# Neurospora crassa NCU06346 (ACB domain-containing protein) [Q7S9W0]

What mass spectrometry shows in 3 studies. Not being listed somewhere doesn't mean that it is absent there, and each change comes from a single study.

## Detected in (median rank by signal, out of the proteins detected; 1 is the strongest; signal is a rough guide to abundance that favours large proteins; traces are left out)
- cultured cells: no. 530 of 3200 (2 studies, 510 to 560)
- mycelium: no. 940 of 3600 (1 study)
- conidia: no. 1000 of 3600 (1 study)